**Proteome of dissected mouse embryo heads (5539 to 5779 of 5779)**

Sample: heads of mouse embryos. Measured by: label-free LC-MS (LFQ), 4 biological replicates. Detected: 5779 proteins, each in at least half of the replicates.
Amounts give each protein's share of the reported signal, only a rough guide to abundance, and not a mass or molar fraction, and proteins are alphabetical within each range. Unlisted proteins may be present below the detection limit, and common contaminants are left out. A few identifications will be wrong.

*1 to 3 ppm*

| gene name | protein |
| --- | --- |
| Adgrg1 | Adhesion G-protein coupled receptor G1 |
| Ahsp | Alpha-hemoglobin-stabilizing protein |
| Akt1s1 | Proline-rich AKT1 substrate 1 |
| Alg1 | Chitobiosyldiphosphodolichol beta-mannosyltransferase |
| Alg10b | Dol-P-Glc:Glc(2)Man(9)GlcNAc(2)-PP-Dol alpha-1,2-glucosyltransferase |
| Alkbh8 | tRNA (carboxymethyluridine(34)-5-O)-methyltransferase ALKBH8 |
| Amd1/Amd2 | S-adenosylmethionine decarboxylase proenzyme 1 |
| Ano6 | Anoctamin-6 |
| Ap1m2 | AP-1 complex subunit mu-2 |
| Arap1 | Arf-GAP with Rho-GAP domain, ANK repeat and PH domain-containing protein 1 |
| Arhgap11a | Rho GTPase-activating protein 11A |
| Arhgdib | Rho GDP-dissociation inhibitor 2 |
| Arhgef17 | Rho guanine nucleotide exchange factor 17 |
| Asb4 | Ankyrin repeat and SOCS box protein 4 |
| B3gat3 | Galactosylgalactosylxylosylprotein 3-beta-glucuronosyltransferase 3 |
| Bap1 | Ubiquitin carboxyl-terminal hydrolase BAP1 |
| Btbd2 | Btbd2 protein |
| Ca13 | Carbonic anhydrase 13 |
| Cbr3 | Carbonyl reductase [NADPH] 3 |
| Ccdc134 | Coiled-coil domain-containing protein 134 |
| Ccm2 | Cerebral cavernous malformations protein 2 homolog |
| Cdc6 | Cell division control protein 6 homolog |
| Cep68 | Centrosomal protein of 68 kDa |
| Cep85 | Centrosomal protein of 85 kDa |
| Chmp2a | Charged multivesicular body protein 2a |
| Chpf | Chondroitin sulfate synthase 2 |
| Chtf8 | Chromosome transmission fidelity protein 8 homolog |
| Cibar1 | CBY1-interacting BAR domain-containing protein 1 |
| Clu | Clusterin |
| Coa6 | Cytochrome c oxidase assembly factor 6 homolog |
| Col26a1 | Collagen alpha-1(XXVI) chain |
| Col5a2 | Collagen alpha-2(V) chain |
| Comtd1 | Catechol O-methyltransferase domain-containing protein 1 |
| Coprs | Coordinator of PRMT5 and differentiation stimulator |
| Coq8b | Atypical kinase COQ8B, mitochondrial |
| Cox10 | Protoheme IX farnesyltransferase, mitochondrial |
| Cradd | Death domain-containing protein CRADD |
| Crip1 | Cysteine-rich protein 1 |
| Cuedc2 | CUE domain-containing protein 2 |
| Cxxc5 | CXXC-type zinc finger protein 5 |
| D17h6s53e | Uncharacterized protein C6orf47 homolog |
| Dcx | Neuronal migration protein doublecortin |
| Dhdh | Trans-1,2-dihydrobenzene-1,2-diol dehydrogenase |
| Dock5 | Dedicator of cytokinesis protein 5 |
| Dtnb | Dystrobrevin beta |
| Dtnbp1 | Dysbindin |
| Eef2k | Eukaryotic elongation factor 2 kinase |
| Efnb3 | Ephrin-B3 |
| Egflam | Pikachurin |
| Eif2s3y | Eukaryotic translation initiation factor 2 subunit 3, Y-linked |
| Epn1 | Epsin-1 |
| Ercc6 | DNA excision repair protein ERCC-6 |
| Exo1 | Exonuclease 1 |
| Ext2 | Exostosin-2 |
| Fabp3 | Fatty acid-binding protein, heart |
| Fam117b | Protein FAM117B |
| Fam20b | Glycosaminoglycan xylosylkinase |
| Fam83d | Protein FAM83D |
| Fars2 | Phenylalanine--tRNA ligase, mitochondrial |
| Fbln2 | Fibulin-2 |
| Fbxl12 | F-box/LRR-repeat protein 12 |
| Fhip1b | FHF complex subunit HOOK-interacting protein 1B |
| Flrt2 | Leucine-rich repeat transmembrane protein FLRT2 |
| Galc | Galactocerebrosidase |
| Get1 | Guided entry of tail-anchored proteins factor 1 |
| Gnb4 | Guanine nucleotide-binding protein subunit beta-4 |
| Gng10 | Guanine nucleotide-binding protein G(I)/G(S)/G(O) subunit gamma-10 |
| Golph3l | Golgi phosphoprotein 3-like |
| Gorab | RAB6-interacting golgin |
| Gsdme | Gasdermin-E |
| Hdhd3 | Haloacid dehalogenase-like hydrolase domain-containing protein 3 |
| Hectd3 | E3 ubiquitin-protein ligase HECTD3 |
| Hspa12a | Heat shock 70 kDa protein 12A |
| Iba57 | Iron-sulfur cluster assembly factor IBA57, mitochondrial |
| Ibtk | Inhibitor of Bruton tyrosine kinase |
| Ift25 | Intraflagellar transport protein 25 homolog |
| Jund | Transcription factor JunD |
| Kbtbd2 | Kelch repeat and BTB domain-containing protein 2 |
| Kbtbd7 | Kelch repeat and BTB (POZ) domain containing 7 |
| Kctd17 | Potassium channel tetramerisation domain containing 17 |
| Kdm1b | Lysine-specific histone demethylase 1B |
| Kmt5c | Histone-lysine N-methyltransferase KMT5C |
| Lmo7 | Lmo7 protein |
| Lnpep | Leucyl-cystinyl aminopeptidase |
| Lpgat1 | Acyl-CoA:lysophosphatidylglycerol acyltransferase 1 |
| Lsm11 | U7 snRNA-associated Sm-like protein LSm11 |
| Lysmd2 | LysM and putative peptidoglycan-binding domain-containing protein 2 |
| Manbal | Protein MANBAL |
| Map4k4 | Mitogen-activated protein kinase kinase kinase kinase 4 |
| Mapk8ip3 | C-Jun-amino-terminal kinase-interacting protein 3 |
| Mastl | Serine/threonine-protein kinase greatwall |
| Mb21d2 | Nucleotidyltransferase MB21D2 |
| Mcm8 | DNA helicase MCM8 |
| Mcrip2 | MAPK regulated corepressor interacting protein 2 |
| Mettl5 | rRNA N(6)-adenosine-methyltransferase METTL5 |
| Mfsd1 | Lysosomal dipeptide transporter MFSD1 |
| Mindy3 | Ubiquitin carboxyl-terminal hydrolase MINDY-3 |
| Mis18a | Protein Mis18-alpha |
| Mocs2 | Molybdopterin synthase catalytic subunit |
| Mpzl1 | Myelin protein zero-like protein 1 |
| Mrpl52 | Large ribosomal subunit protein mL52 |
| Mthfs | 5-formyltetrahydrofolate cyclo-ligase |
| Mthfsd | Methenyltetrahydrofolate synthase domain-containing protein |
| Mtmr12 | Myotubularin-related protein 12 |
| Myrf | Myelin regulatory factor |
| Naga | Alpha-N-acetylgalactosaminidase |
| Nbea | Neurobeachin |
| Nbr1 | Next to BRCA1 gene 1 protein |
| Ndrg1 | Protein NDRG1 |
| Ntn1 | Netrin-1 |
| Odr4 | Protein odr-4 homolog |
| PcgF3 | Polycomb group RING finger protein 3 |
| Pdcd7 | Programmed cell death protein 7 |
| Pex3 | Peroxisomal biogenesis factor 3 |
| Pgk2 | Phosphoglycerate kinase 2 |
| Phkb | Phosphorylase b kinase regulatory subunit beta |
| Pi4k2b | Phosphatidylinositol 4-kinase type 2-beta |
| Pja2 | E3 ubiquitin-protein ligase Praja-2 |
| Plekha8 | Pleckstrin homology domain-containing family A member 8 |
| Pnpla6 | Patatin-like phospholipase domain-containing protein 6 |
| Ppcdc | Phosphopantothenoylcysteine decarboxylase |
| Ppp3r1 | Calcineurin subunit B type 1 |
| Prag1 | Inactive tyrosine-protein kinase PRAG1 |
| Prdm10 | PR domain zinc finger protein 10 |
| Prdm15 | PR domain zinc finger protein 15 |
| Ptprg | Receptor-type tyrosine-protein phosphatase gamma |
| Q7TS98 | Anti-colorectal carcinoma light chain |
| Rad9a | Cell cycle checkpoint control protein RAD9A |
| Raver2 | Ribonucleoprotein PTB-binding 2 |
| Reep6 | Receptor expression-enhancing protein 6 |
| Ric8b | Chaperone Ric-8B |
| Ripk1 | Receptor-interacting serine/threonine-protein kinase 1 |
| Ripor1 | Rho family-interacting cell polarization regulator 1 |
| Rnpc3 | RNA-binding region-containing protein 3 |
| Rpp14 | Ribonuclease P protein subunit p14 |
| S100a10 | Protein S100-A10 |
| Sbf2 | Myotubularin-related protein 13 |
| Scml2 | Scml2 protein |
| Scube3 | Signal peptide, CUB and EGF-like domain-containing protein 3 |
| Sec14l1 | SEC14-like protein 1 |
| Selenok | Selenoprotein K |
| Senp8 | Sentrin-specific protease 8 |
| Setd6 | N-lysine methyltransferase SETD6 |
| Sh3bgr | SH3 domain-binding glutamic acid-rich protein |
| Sh3rf1 | E3 ubiquitin-protein ligase SH3RF1 |
| Shf | SH2 domain-containing adapter protein F |
| Sirpa | Tyrosine-protein phosphatase non-receptor type substrate 1 |
| Slc25a30 | Kidney mitochondrial carrier protein 1 |
| Slc44a1 | Choline transporter-like protein 1 |
| Slc7a1 | High affinity cationic amino acid transporter 1 |
| Slc9a6 | Sodium/hydrogen exchanger 6 |
| Smpd1 | Sphingomyelin phosphodiesterase |
| Smurf2 | E3 ubiquitin-protein ligase SMURF2 |
| Smyd2 | N-lysine methyltransferase SMYD2 |
| Snupn | Snurportin-1 |
| Snx15 | Sorting nexin-15 |
| Sorcs2 | VPS10 domain-containing receptor SorCS2 |
| Sox9 | Transcription factor SOX-9 |
| Spindoc | Spindlin interactor and repressor of chromatin-binding protein |
| Spty2d1 | Protein SPT2 homolog |
| Srebf2 | Sterol regulatory element-binding protein 2 |
| Ss18l2 | SS18-like protein 2 |
| Stambp | STAM-binding protein |
| Stard5 | StAR-related lipid transfer protein 5 |
| Stk11 | Serine/threonine-protein kinase STK11 |
| Stk11ip | Serine/threonine-protein kinase 11-interacting protein |
| Ston2 | Stonin-2 |
| Tada3 | Transcriptional adapter 3 |
| Taf12 | Transcription initiation factor TFIID subunit 12 |
| Tbrg1 | Transforming growth factor beta regulator 1 |
| Tcaf2 | TRPM8 channel-associated factor 2 |
| Thap4 | Peroxynitrite isomerase THAP4 |
| Timm17a | Mitochondrial import inner membrane translocase subunit Tim17-A |
| Tlcd1 | TLC domain-containing protein 1 |
| Tmeff1 | Tomoregulin-1 |
| Tmod1 | Tropomodulin-1 |
| Tnrc6b | Trinucleotide repeat-containing gene 6B protein |
| Tpcn1 | Two pore calcium channel protein 1 |
| Ttc38 | Tetratricopeptide repeat protein 38 |
| Tubgcp6 | Gamma-tubulin complex component 6 |
| Ube2j2 | Ubiquitin-conjugating enzyme E2 J2 |
| Uckl1 | Uridine-cytidine kinase-like 1 |
| Usp45 | Ubiquitin carboxyl-terminal hydrolase 45 |
| Wdtc1 | WD and tetratricopeptide repeats protein 1 |
| Wrap53 | Telomerase Cajal body protein 1 |
| Wwc2 | Protein WWC2 |
| Zfand2b | AN1-type zinc finger protein 2B |
| Zfp358 | Zinc finger protein 358 |
| Zfp512b | Zinc finger protein 512B |
| Zfp871 | Uncharacterized protein |
| Zic3/Zic1 | Zinc finger protein ZIC 3 |
| Zmat3 | Zinc finger matrin-type protein 3 |
| Znf277 | Zinc finger protein 277 |

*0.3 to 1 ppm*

| gene | description |
| --- | --- |
| Abhd11 | sn-1-specific diacylglycerol lipase ABHD11 |
| Acvr2b | Activin receptor type-2B |
| Anapc16 | Anaphase-promoting complex subunit 16 |
| Ano10 | Anoctamin-10 |
| Arhgef26 | Rho guanine nucleotide exchange factor 26 |
| Cd276 | CD276 antigen |
| Celsr1 | Cadherin EGF LAG seven-pass G-type receptor 1 |
| Cers5 | Ceramide synthase 5 |
| Chchd4 | Mitochondrial intermembrane space import and assembly protein 40 |
| Coro2b | Coronin-2B |
| Daglb | Diacylglycerol lipase-beta |
| Dalrd3 | DALR anticodon-binding domain-containing protein 3 |
| Ddhd2 | Triacylglycerol hydrolase DDHD2 |
| Ehhadh | Peroxisomal bifunctional enzyme |
| Fgf8 | Fibroblast growth factor 8 |
| Galt | Galactose-1-phosphate uridylyltransferase |
| Gpr180 | Integral membrane protein GPR180 |
| Hoxb1 | Homeobox protein Hox-B1 |
| L1td1 | LINE-1 type transposase domain-containing protein 1 |
| Mettl17 | Ribosome assembly protein METTL17, mitochondrial |
| Mtrr | Methionine synthase reductase |
| Myo19 | Unconventional myosin-XIX |
| Nudt16 | U8 snoRNA-decapping enzyme |
| Pars2 | Probable proline--tRNA ligase, mitochondrial |
| Pja1 | E3 ubiquitin-protein ligase Praja-1 |
| Pnkd | Paroxysmal nonkinesiogenic dyskinesia |
| Ppp2r3d | Serine/threonine-protein phosphatase 2A regulatory subunit B'' subunit delta |
| Ptdss1 | Phosphatidylserine synthase 1 |
| Rap2a | Ras-related protein Rap-2a |
| Rexo1 | RNA exonuclease 1 homolog |
| Senp2 | Sentrin-specific protease 2 |
| Slit3 | Slit homolog 3 protein |
| St3gal5 | Lactosylceramide alpha-2,3-sialyltransferase |
| Stat2 | Signal transducer and activator of transcription 2 |
| Tcf7l1 | Transcription factor 7-like 1 |
| Tent2 | Poly(A) RNA polymerase GLD2 |
| Tgoln2 | Trans-Golgi network integral membrane protein 2 |
| Tmem131l | Transmembrane protein 131-like |
| Tnfrsf10b | Tumor necrosis factor receptor superfamily member 10B |
| Trappc9 | Trafficking protein particle complex subunit 9 |
| Vcf1 | VCP nuclear cofactor family member 1 |
| Wnk3 | Serine/threonine-protein kinase WNK3 |
| Zer1 | Protein zer-1 homolog |
| Zfp57 | Zinc finger protein 57 |
| Zfp869 | Zinc finger protein 869 |
| Zfp930 | Zinc finger protein 930 |
| Znf511 | Zinc finger protein 511 |

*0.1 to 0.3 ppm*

| gene | protein name |
| --- | --- |
| Wfs1 | Wolframin |